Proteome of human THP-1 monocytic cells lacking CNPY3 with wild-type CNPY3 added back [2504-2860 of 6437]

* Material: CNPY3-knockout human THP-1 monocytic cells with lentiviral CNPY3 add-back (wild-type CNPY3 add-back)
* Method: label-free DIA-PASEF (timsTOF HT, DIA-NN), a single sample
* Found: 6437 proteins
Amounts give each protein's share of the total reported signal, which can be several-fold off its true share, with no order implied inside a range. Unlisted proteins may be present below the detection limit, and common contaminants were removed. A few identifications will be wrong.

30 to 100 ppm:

| symbol | protein id | protein name |
| --- | --- | --- |
| AATF | Q9NY61 | Protein AATF |
| ABHD16A | O95870 | Phosphatidylserine lipase ABHD16A |
| ABRAXAS1 | Q6UWZ7 | BRCA1-A complex subunit Abraxas 1 |
| ACADS | P16219 | Short-chain specific acyl-CoA dehydrogenase, mitochondrial |
| ACOX1 | Q15067 | Peroxisomal acyl-coenzyme A oxidase 1 |
| ACSL1 | P33121 | Long-chain-fatty-acid--CoA ligase 1 |
| ADPGK | Q9BRR6 | ADP-dependent glucokinase |
| AGL | P35573 | Glycogen debranching enzyme |
| AGO2 | Q9UKV8 | Protein argonaute-2 |
| AGPAT2 | O15120 | 1-acyl-sn-glycerol-3-phosphate acyltransferase beta |
| AKAP8 | O43823 | A-kinase anchor protein 8 |
| ALDH1B1 | P30837 | Aldehyde dehydrogenase X, mitochondrial |
| ALDH5A1 | P51649 | Succinate-semialdehyde dehydrogenase, mitochondrial |
| ANAPC4 | Q9UJX5 | Anaphase-promoting complex subunit 4 |
| ANKZF1 | Q9H8Y5 | tRNA endonuclease ANKZF1 |
| ANO6 | Q4KMQ2 | Anoctamin-6 |
| ANPEP | P15144 | Aminopeptidase N |
| AP3D1 | O14617 | AP-3 complex subunit delta-1 |
| ARHGAP9 | Q9BRR9 | Rho GTPase-activating protein 9 |
| ARHGEF18 | Q6ZSZ5 | Rho guanine nucleotide exchange factor 18 |
| ARHGEF7 | Q14155 | Rho guanine nucleotide exchange factor 7 |
| ARID1A | O14497 | AT-rich interactive domain-containing protein 1A |
| ARID4A | P29374 | AT-rich interactive domain-containing protein 4A |
| ARL6IP1 | Q15041 | ADP-ribosylation factor-like protein 6-interacting protein 1 |
| ARPC1A | Q92747 | Actin-related protein 2/3 complex subunit 1A |
| ASCC2 | Q9H1I8 | Activating signal cointegrator 1 complex subunit 2 |
| ATP2B1/ATP2B4 | P20020 | Plasma membrane calcium-transporting ATPase 1 |
| ATP2B4 | P23634 | Plasma membrane calcium-transporting ATPase 4 |
| ATPAF1 | Q5TC12 | ATP synthase mitochondrial F1 complex assembly factor 1 |
| ATXN2 | Q99700 | Ataxin-2 |
| BCAS2 | O75934 | Pre-mRNA-splicing factor SPF27 |
| BCS1L | Q9Y276 | Mitochondrial chaperone BCS1 |
| BLVRB | P30043 | Flavin reductase (NADPH) |
| BMP8B | P34820 | Bone morphogenetic protein 8B |
| BOD1L1 | Q8NFC6 | Biorientation of chromosomes in cell division protein 1-like 1 |
| BORCS5 | Q969J3 | BLOC-1-related complex subunit 5 |
| BUD23 | O43709 | 18S rRNA (guanine-N(7))-methyltransferase |
| C12orf57 | Q99622 | Protein C10 |
| CAP2 | P40123 | Adenylyl cyclase-associated protein 2 |
| CCDC43 | Q96MW1 | Coiled-coil domain-containing protein 43 |
| CCDC51 | Q96ER9 | Mitochondrial potassium channel |
| CCDC86 | Q9H6F5 | Coiled-coil domain-containing protein 86 |
| CDC20 | Q12834 | Cell division cycle protein 20 homolog |
| CDKN2AIP | Q9NXV6 | CDKN2A-interacting protein |
| CEBPB | P17676 | CCAAT/enhancer-binding protein beta |
| CHAF1B | Q13112 | Chromatin assembly factor 1 subunit B |
| CHMP3 | Q9Y3E7 | Charged multivesicular body protein 3 |
| CHMP5 | Q9NZZ3 | Charged multivesicular body protein 5 |
| CIAO2B | Q9Y3D0 | Cytosolic iron-sulfur assembly component 2B |
| CLCN7 | P51798 | H(+)/Cl(-) exchange transporter 7 |
| CLPTM1 | O96005 | Putative lipid scramblase CLPTM1 |
| CLTB | P09497 | Clathrin light chain B |
| CLUH | O75153 | Clustered mitochondria protein homolog |
| CMAS | Q8NFW8 | N-acylneuraminate cytidylyltransferase |
| CMSS1 | Q9BQ75 | Protein CMSS1 |
| CNOT9 | Q92600 | CCR4-NOT transcription complex subunit 9 |
| COG1 | Q8WTW3 | Conserved oligomeric Golgi complex subunit 1 |
| COIL | P38432 | Coilin |
| CSNK1A1 | P48729 | Casein kinase I isoform alpha |
| CSTF2T | Q9H0L4 | Cleavage stimulation factor subunit 2 tau variant |
| CTPS2 | Q9NRF8 | CTP synthase 2 |
| CWC25 | Q9NXE8 | Pre-mRNA-splicing factor CWC25 homolog |
| CYTH4 | Q9UIA0 | Cytohesin-4 |
| DBT | P11182 | Lipoamide acyltransferase component of branched-chain alpha-keto acid dehydrogenase complex, mitochondrial |
| DCP1A | Q9NPI6 | mRNA-decapping enzyme 1A |
| DDAH1 | O94760 | N(G),N(G)-dimethylarginine dimethylaminohydrolase 1 |
| DDX19B | Q9UMR2 | ATP-dependent RNA helicase DDX19B |
| DDX20 | Q9UHI6 | Probable ATP-dependent RNA helicase DDX20 |
| DDX41 | Q9UJV9 | Probable ATP-dependent RNA helicase DDX41 |
| DERL1 | Q9BUN8 | Derlin-1 |
| DHCR24 | Q15392 | Delta(24)-sterol reductase |
| DHCR7 | Q9UBM7 | 7-dehydrocholesterol reductase |
| DHFR | P00374 | Dihydrofolate reductase |
| DHX37 | Q8IY37 | Probable ATP-dependent RNA helicase DHX37 |
| DIP2B | Q9P265 | Disco-interacting protein 2 homolog B |
| DNAAF10 | Q96MX6 | Dynein axonemal assembly factor 10 |
| DNAJC13 | O75165 | DnaJ homolog subfamily C member 13 |
| DNASE2 | O00115 | Deoxyribonuclease-2-alpha |
| DOHH | Q9BU89 | Deoxyhypusine hydroxylase |
| DPF2 | Q92785 | Zinc finger protein ubi-d4 |
| DPM3 | Q9P2X0 | Dolichol-phosphate mannosyltransferase subunit 3 |
| DUSP12 | Q9UNI6 | Dual specificity protein phosphatase 12 |
| DUSP23 | Q9BVJ7 | Dual specificity protein phosphatase 23 |
| DYSF | O75923 | Dysferlin |
| EDC3 | Q96F86 | Enhancer of mRNA-decapping protein 3 |
| EEF1AKMT2 | Q5JPI9 | EEF1A lysine methyltransferase 2 |
| EGLN1 | Q9GZT9 | Egl nine homolog 1 |
| EHHADH | Q08426 | Peroxisomal bifunctional enzyme |
| EIF2B1 | Q14232 | Translation initiation factor eIF2B subunit alpha |
| EIPR1 | Q53HC9 | EARP and GARP complex-interacting protein 1 |
| ELMO1 | Q92556 | Engulfment and cell motility protein 1 |
| ELP1 | O95163 | Elongator complex protein 1 |
| EPS15 | P42566 | Epidermal growth factor receptor substrate 15 |
| ERI1 | Q8IV48 | 3'-5' exoribonuclease 1 |
| EXOSC2 | Q13868 | Exosome complex component RRP4 |
| EXOSC7 | Q15024 | Exosome complex component RRP42 |
| FADS2 | O95864 | Acyl-CoA 6-desaturase |
| FAHD2A | Q96GK7 | Oxaloacetate tautomerase FAHD2A, mitochondrial |
| FAM120A | Q9NZB2 | Constitutive coactivator of PPAR-gamma-like protein 1 |
| FLAD1 | Q8NFF5 | FAD synthase |
| FOXP1 | Q9H334 | Forkhead box protein P1 |
| FRYL | O94915 | Protein furry homolog-like |
| FTH1 | P02794 | Ferritin heavy chain |
| GABPA | Q06546 | GA-binding protein alpha chain |
| GATD1 | Q8NB37 | Glutamine amidotransferase-like class 1 domain-containing protein 1 |
| GATM | P50440 | Glycine amidinotransferase, mitochondrial |
| GCA | P28676 | Grancalcin |
| GCLM | P48507 | Glutamate--cysteine ligase regulatory subunit |
| GDI1 | P31150 | Rab GDP dissociation inhibitor alpha |
| GEMIN2 | O14893 | Gem-associated protein 2 |
| GFI1 | Q99684 | Zinc finger protein Gfi-1 |
| GFM2 | Q969S9 | Ribosome-releasing factor 2, mitochondrial |
| GGA2 | Q9UJY4 | ADP-ribosylation factor-binding protein GGA2 |
| GHDC | Q8N2G8 | GH3 domain-containing protein |
| GLA | P06280 | Alpha-galactosidase A |
| GLMP | Q8WWB7 | Glycosylated lysosomal membrane protein |
| GLRX | P35754 | Glutaredoxin-1 |
| GLRX5 | Q86SX6 | Glutaredoxin-related protein 5, mitochondrial |
| GLYR1 | Q49A26 | Cytokine-like nuclear factor N-PAC |
| GMIP | Q9P107 | GEM-interacting protein |
| GMPPB | Q9Y5P6 | Mannose-1-phosphate guanylyltransferase catalytic subunit beta |
| GNAO1 | P09471 | Guanine nucleotide-binding protein G(o) subunit alpha |
| GNL2 | Q13823 | Nucleolar GTP-binding protein 2 |
| GPATCH11 | Q8N954 | G patch domain-containing protein 11 |
| GPCPD1 | Q9NPB8 | Glycerophosphocholine phosphodiesterase GPCPD1 |
| GPD1L | Q8N335 | Glycerol-3-phosphate dehydrogenase 1-like protein |
| GPHN | Q9NQX3 | Gephyrin |
| GSK3B | P49841 | Glycogen synthase kinase-3 beta |
| GTF2F1 | P35269 | General transcription factor IIF subunit 1 |
| GTF3C3 | Q9Y5Q9 | General transcription factor 3C polypeptide 3 |
| GTPBP1 | O00178 | GTP-binding protein 1 |
| GUK1 | Q16774 | Guanylate kinase |
| HAX1 | O00165 | HCLS1-associated protein X-1 |
| HBS1L | Q9Y450 | HBS1-like protein |
| HDGFL2 | Q7Z4V5 | Hepatoma-derived growth factor-related protein 2 |
| HDHD2 | Q9H0R4 | Haloacid dehalogenase-like hydrolase domain-containing protein 2 |
| HIGD2A | Q9BW72 | HIG1 domain family member 2A, mitochondrial |
| HLA-DRA | P01903 | HLA class II histocompatibility antigen, DR alpha chain |
| HLTF | Q14527 | Helicase-like transcription factor |
| HMOX2 | P30519 | Heme oxygenase 2 |
| HSDL2 | Q6YN16 | Hydroxysteroid dehydrogenase-like protein 2 |
| IFI16 | Q16666 | Gamma-interferon-inducible protein 16 |
| IGBP1 | P78318 | Immunoglobulin-binding protein 1 |
| INPPL1 | O15357 | Phosphatidylinositol 3,4,5-trisphosphate 5-phosphatase 2 |
| IPO11 | Q9UI26 | Importin-11 |
| IPO9 | Q96P70 | Importin-9 |
| IREB2 | P48200 | Iron-responsive element-binding protein 2 |
| IRF2BP1 | Q8IU81 | Interferon regulatory factor 2-binding protein 1 |
| IRF5 | Q13568 | Interferon regulatory factor 5 |
| ISY1 | Q9ULR0 | Pre-mRNA-splicing factor ISY1 homolog |
| ITPR1 | Q14643 | Inositol 1,4,5-trisphosphate-gated calcium channel ITPR1 |
| ITPR2/ITPR1 | Q14571 | Inositol 1,4,5-trisphosphate-gated calcium channel ITPR2 |
| JAGN1 | Q8N5M9 | Protein jagunal homolog 1 |
| KIAA0930 | Q6ICG6 | Uncharacterized protein KIAA0930 |
| KPNA6 | O60684 | Importin subunit alpha-7 |
| KRI1 | Q8N9T8 | Protein KRI1 homolog |
| KTI12 | Q96EK9 | Protein KTI12 homolog |
| LARP4 | Q71RC2 | La-related protein 4 |
| LPCAT1 | Q8NF37 | Lysophosphatidylcholine acyltransferase 1 |
| LSG1 | Q9H089 | Large subunit GTPase 1 homolog |
| LZIC | Q8WZA0 | Protein LZIC |
| MAD1L1 | Q9Y6D9 | Mitotic spindle assembly checkpoint protein MAD1 |
| MAGT1 | Q9H0U3 | Dolichyl-diphosphooligosaccharide--protein glycosyltransferase subunit MAGT1 |
| MAP2K1 | Q02750 | Dual specificity mitogen-activated protein kinase kinase 1 |
| MAX | P61244 | Protein max |
| MCCC1 | Q96RQ3 | Methylcrotonoyl-CoA carboxylase subunit alpha, mitochondrial |
| MED20 | Q9H944 | Mediator of RNA polymerase II transcription subunit 20 |
| MGME1 | Q9BQP7 | Mitochondrial genome maintenance exonuclease 1 |
| MMS19 | Q96T76 | MMS19 nucleotide excision repair protein homolog |
| MORF4L1 | Q9UBU8 | Mortality factor 4-like protein 1 |
| MOV10 | Q9HCE1 | Helicase MOV-10 |
| MPST | P25325 | 3-mercaptopyruvate sulfurtransferase |
| MRPL10 | Q7Z7H8 | Large ribosomal subunit protein uL10m |
| MRPL27 | Q9P0M9 | Large ribosomal subunit protein bL27m |
| MRPL46 | Q9H2W6 | Large ribosomal subunit protein mL46 |
| MRPS14 | O60783 | Small ribosomal subunit protein uS14m |
| MRPS17 | Q9Y2R5 | Small ribosomal subunit protein uS17m |
| MRPS2 | Q9Y399 | Small ribosomal subunit protein uS2m |
| MRPS25 | P82663 | Small ribosomal subunit protein mS25 |
| MRPS35 | P82673 | Small ribosomal subunit protein mS35 |
| MRPS5 | P82675 | Small ribosomal subunit protein uS5m |
| MRTFB | Q9ULH7 | Myocardin-related transcription factor B |
| MSL2 | Q9HCI7 | E3 ubiquitin-protein ligase MSL2 |
| MTA1 | Q13330 | Metastasis-associated protein MTA1 |
| MTCH1 | Q9NZJ7 | Mitochondrial carrier homolog 1 |
| MVB12A | Q96EY5 | Multivesicular body subunit 12A |
| MVD | P53602 | Diphosphomevalonate decarboxylase |
| NAA25 | Q14CX7 | N-alpha-acetyltransferase 25, NatB auxiliary subunit |
| NBN | O60934 | Nibrin |
| NCOR1 | O75376 | Nuclear receptor corepressor 1 |
| NDC1 | Q9BTX1 | Nucleoporin NDC1 |
| NDRG3 | Q9UGV2 | Protein NDRG3 |
| NDUFA11 | Q86Y39 | NADH dehydrogenase [ubiquinone] 1 alpha subcomplex subunit 11 |
| NDUFB7 | P17568 | NADH dehydrogenase [ubiquinone] 1 beta subcomplex subunit 7 |
| NFYC | Q13952 | Nuclear transcription factor Y subunit gamma |
| NGDN | Q8NEJ9 | Neuroguidin |
| NIP7 | Q9Y221 | 60S ribosome subunit biogenesis protein NIP7 homolog |
| NIPBL | Q6KC79 | Nipped-B-like protein |
| NKRF | O15226 | NF-kappa-B-repressing factor |
| NLRP2 | Q9NX02 | NACHT, LRR and PYD domains-containing protein 2 |
| NMI | Q13287 | N-myc-interactor |
| NOC3L | Q8WTT2 | Nucleolar complex protein 3 homolog |
| NOC4L | Q9BVI4 | Nucleolar complex protein 4 homolog |
| NOL7 | Q9UMY1 | U3 small nucleolar RNA-associated protein NOL7 |
| NSA2 | O95478 | Ribosome biogenesis protein NSA2 homolog |
| NUCB1 | Q02818 | Nucleobindin-1 |
| NUP153 | P49790 | Nuclear pore complex protein Nup153 |
| NUP188 | Q5SRE5 | Nucleoporin NUP188 |
| NUP50 | Q9UKX7 | Nuclear pore complex protein Nup50 |
| NUP85 | Q9BW27 | Nuclear pore complex protein Nup85 |
| NUP88 | Q99567 | Nuclear pore complex protein Nup88 |
| NXN | Q6DKJ4 | Nucleoredoxin |
| OCIAD2 | Q56VL3 | OCIA domain-containing protein 2 |
| ORC2 | Q13416 | Origin recognition complex subunit 2 |
| ORC3 | Q9UBD5 | Origin recognition complex subunit 3 |
| OS9 | Q13438 | Protein OS-9 |
| OTUD6B | Q8N6M0 | Deubiquitinase OTUD6B |
| PCYOX1L | Q8NBM8 | Prenylcysteine oxidase 1-like |
| PEA15 | Q15121 | Astrocytic phosphoprotein PEA-15 |
| PGM3 | O95394 | Phosphoacetylglucosamine mutase |
| PHF10 | Q8WUB8 | PHD finger protein 10 |
| PHF14 | O94880 | PHD finger protein 14 |
| PLGRKT | Q9HBL7 | Plasminogen receptor (KT) |
| PLRG1 | O43660 | Pleiotropic regulator 1 |
| PMS2 | P54278 | Mismatch repair endonuclease PMS2 |
| POLD2 | P49005 | DNA polymerase delta subunit 2 |
| POLE4 | Q9NR33 | DNA polymerase epsilon subunit 4 |
| POLR1B | Q9H9Y6 | DNA-directed RNA polymerase I subunit RPA2 |
| POLR1E | Q9GZS1 | DNA-directed RNA polymerase I subunit RPA49 |
| POLRMT | O00411 | DNA-directed RNA polymerase, mitochondrial |
| POU2F1 | P14859 | POU domain, class 2, transcription factor 1 |
| PPHLN1 | Q8NEY8 | Periphilin-1 |
| PPIL3 | Q9H2H8 | Peptidyl-prolyl cis-trans isomerase-like 3 |
| PPIL4 | Q8WUA2 | Peptidyl-prolyl cis-trans isomerase-like 4 |
| PPP1R12A | O14974 | Protein phosphatase 1 regulatory subunit 12A |
| PPP1R27 | Q86WC6 | Protein phosphatase 1 regulatory subunit 27 |
| PPP1R3G | B7ZBB8 | Protein phosphatase 1 regulatory subunit 3G |
| PPP1R8 | Q12972 | Nuclear inhibitor of protein phosphatase 1 |
| PPP4R2 | Q9NY27 | Serine/threonine-protein phosphatase 4 regulatory subunit 2 |
| PRAM1 | Q96QH2 | PML-RARA-regulated adapter molecule 1 |
| PRCP | P42785 | Lysosomal Pro-X carboxypeptidase |
| PRPF38B | Q5VTL8 | Pre-mRNA-splicing factor 38B |
| PSMB5 | P28074 | Proteasome subunit beta type-5 |
| PTBP3 | O95758 | Polypyrimidine tract-binding protein 3 |
| PTK2B | Q14289 | Protein-tyrosine kinase 2-beta |
| PTPN12 | Q05209 | Tyrosine-protein phosphatase non-receptor type 12 |
| PTPRJ | Q12913 | Receptor-type tyrosine-protein phosphatase eta |
| PURB | Q96QR8 | Transcriptional regulator protein Pur-beta |
| PXK | Q7Z7A4 | PX domain-containing protein kinase-like protein |
| PYCR1 | P32322 | Pyrroline-5-carboxylate reductase 1, mitochondrial |
| QPCTL | Q9NXS2 | Glutaminyl-peptide cyclotransferase-like protein |
| RAB13 | P51153 | Ras-related protein Rab-13 |
| RAB3D | O95716 | Ras-related protein Rab-3D |
| RAP2C | Q9Y3L5 | Ras-related protein Rap-2c |
| RBM27 | Q9P2N5 | RNA-binding protein 27 |
| RBM33 | Q96EV2 | RNA-binding protein 33 |
| RBM7 | Q9Y580 | RNA-binding protein 7 |
| RBX1 | P62877 | E3 ubiquitin-protein ligase RBX1 |
| RCOR3 | Q9P2K3 | REST corepressor 3 |
| RDX | P35241 | Radixin |
| REEP5 | Q00765 | Receptor expression-enhancing protein 5 |
| RFC3 | P40938 | Replication factor C subunit 3 |
| RHOT1 | Q8IXI2 | Mitochondrial Rho GTPase 1 |
| RIC8A | Q9NPQ8 | Chaperone Ric-8A |
| RING1 | Q06587 | E3 ubiquitin-protein ligase RING1 |
| RLIG1 | Q8N999 | RNA ligase 1 |
| RNF181 | Q9P0P0 | E3 ubiquitin-protein ligase RNF181 |
| RPF1 | Q9H9Y2 | Ribosome production factor 1 |
| RPRD1A | Q96P16 | Regulation of nuclear pre-mRNA domain-containing protein 1A |
| RPS6KA1 | Q15418 | Ribosomal protein S6 kinase alpha-1 |
| RPS6KB1 | P23443 | Ribosomal protein S6 kinase beta-1 |
| RREB1 | Q92766 | Ras-responsive element-binding protein 1 |
| RRP7A | Q9Y3A4 | Ribosomal RNA-processing protein 7 homolog A |
| RSBN1 | Q5VWQ0 | Lysine-specific demethylase 9 |
| RSBN1L | Q6PCB5 | Lysine-specific demethylase RSBN1L |
| RSRC2 | Q7L4I2 | Arginine/serine-rich coiled-coil protein 2 |
| RUNX1 | Q01196 | Runt-related transcription factor 1 |
| SARS2 | Q9NP81 | Serine--tRNA ligase, mitochondrial |
| SCRIB | Q14160 | Protein scribble homolog |
| SEC62 | Q99442 | Translocation protein SEC62 |
| SEL1L | Q9UBV2 | Protein sel-1 homolog 1 |
| SERF2 | P84101 | Small EDRK-rich factor 2 |
| SH3GLB1 | Q9Y371 | Endophilin-B1 |
| SIL1 | Q9H173 | Nucleotide exchange factor SIL1 |
| SKA2 | Q8WVK7 | Spindle and kinetochore-associated protein 2 |
| SLC1A4 | P43007 | Neutral amino acid transporter A |
| SLK | Q9H2G2 | STE20-like serine/threonine-protein kinase |
| SMARCA2 | P51531 | SWI/SNF-related matrix-associated actin-dependent regulator of chromatin subfamily A member 2 |
| SMIM20 | Q8N5G0 | Small integral membrane protein 20 |
| SNIP1 | Q8TAD8 | Smad nuclear-interacting protein 1 |
| SNX17 | Q15036 | Sorting nexin-17 |
| SP100 | P23497 | Nuclear autoantigen Sp-100 |
| SPTLC1 | O15269 | Serine palmitoyltransferase 1 |
| SRFBP1 | Q8NEF9 | Serum response factor-binding protein 1 |
| SSU72 | Q9NP77 | RNA polymerase II subunit A C-terminal domain phosphatase SSU72 |
| STEAP3 | Q658P3 | Metalloreductase STEAP3 |
| STRIP1 | Q5VSL9 | Striatin-interacting protein 1 |
| STUB1 | Q9UNE7 | E3 ubiquitin-protein ligase CHIP |
| STX17 | P56962 | Syntaxin-17 |
| STX4 | Q12846 | Syntaxin-4 |
| STXBP3 | O00186 | Syntaxin-binding protein 3 |
| SUGP1 | Q8IWZ8 | SURP and G-patch domain-containing protein 1 |
| SUGP2 | Q8IX01 | SURP and G-patch domain-containing protein 2 |
| SUMF2 | Q8NBJ7 | Inactive C-alpha-formylglycine-generating enzyme 2 |
| SURF4 | O15260 | Surfeit locus protein 4 |
| SURF6 | O75683 | Surfeit locus protein 6 |
| SYNGR1 | O43759 | Synaptogyrin-1 |
| TACO1 | Q9BSH4 | Translational activator of cytochrome c oxidase 1 |
| TAF6 | P49848 | Transcription initiation factor TFIID subunit 6 |
| TBCE | Q15813 | Tubulin-specific chaperone E |
| TDRD7 | Q8NHU6 | Tudor domain-containing protein 7 |
| TERF2 | Q15554 | Telomeric repeat-binding factor 2 |
| TERF2IP | Q9NYB0 | Telomeric repeat-binding factor 2-interacting protein 1 |
| TGS1 | Q96RS0 | Trimethylguanosine synthase |
| THUMPD3 | Q9BV44 | tRNA (guanine(6)-N(2))-methyltransferase THUMP3 |
| TIA1 | P31483 | Cytotoxic granule associated RNA binding protein TIA1 |
| TIMM8A | O60220 | Mitochondrial import inner membrane translocase subunit Tim8 A |
| TLK2 | Q86UE8 | Serine/threonine-protein kinase tousled-like 2 |
| TMEM192 | Q8IY95 | Transmembrane protein 192 |
| TNKS1BP1 | Q9C0C2 | 182 kDa tankyrase-1-binding protein |
| TOE1 | Q96GM8 | Target of EGR1 protein 1 |
| TOMM20 | Q15388 | Mitochondrial import receptor subunit TOM20 homolog |
| TONSL | Q96HA7 | Tonsoku-like protein |
| TPRKB | Q9Y3C4 | EKC/KEOPS complex subunit TPRKB |
| TRMT2A | Q8IZ69 | tRNA (uracil-5-)-methyltransferase homolog A |
| TUBGCP2 | Q9BSJ2 | Gamma-tubulin complex component 2 |
| TUBGCP4 | Q9UGJ1 | Gamma-tubulin complex component 4 |
| TXLNA | P40222 | Alpha-taxilin |
| TXN2 | Q99757 | Thioredoxin, mitochondrial |
| TYMP | P19971 | Thymidine phosphorylase |
| UBA3 | Q8TBC4 | NEDD8-activating enzyme E1 catalytic subunit |
| UBA7 | P41226 | Ubiquitin-like modifier-activating enzyme 7 |
| UBE2E2 | Q96LR5 | Ubiquitin-conjugating enzyme E2 E2 |
| UBE2O | Q9C0C9 | (E3-independent) E2 ubiquitin-conjugating enzyme |
| UBQLN1 | Q9UMX0 | Ubiquilin-1 |
| UBR7 | Q8N806 | Putative E3 ubiquitin-protein ligase UBR7 |
| UBXN4 | Q92575 | UBX domain-containing protein 4 |
| UQCC1 | Q9NVA1 | Ubiquinol-cytochrome c reductase complex assembly factor 1 |
| UQCC2 | Q9BRT2 | Ubiquinol-cytochrome c reductase complex assembly factor 2 |
| USP9X | Q93008 | Ubiquitin carboxyl-terminal hydrolase 9X |
| UTP15 | Q8TED0 | U3 small nucleolar RNA-associated protein 15 homolog |
| UTP20 | O75691 | Small subunit processome component 20 homolog |
| VAT1L | Q9HCJ6 | Synaptic vesicle membrane protein VAT-1 homolog-like |
| VPS45 | Q9NRW7 | Vacuolar protein sorting-associated protein 45 |
| WASHC3 | Q9Y3C0 | WASH complex subunit 3 |
| WASHC5 | Q12768 | WASH complex subunit 5 |
| WDR26 | Q9H7D7 | WD repeat-containing protein 26 |
| WDR91 | A4D1P6 | WD repeat-containing protein 91 |
| WTAP | Q15007 | Pre-mRNA-splicing regulator WTAP |
| YIPF4 | Q9BSR8 | Protein YIPF4 |
| YTHDC1 | Q96MU7 | YTH domain-containing protein 1 |
| YY1 | P25490 | Transcriptional repressor protein YY1 |
| ZC3H4 | Q9UPT8 | Zinc finger CCCH domain-containing protein 4 |
| ZNF326 | Q5BKZ1 | DBIRD complex subunit ZNF326 |
| ZNF468 | Q5VIY5 | Zinc finger protein 468 |
| ZNRD2 | O60232 | Protein ZNRD2 |
| ZRANB2 | O95218 | Zinc finger Ran-binding domain-containing protein 2 |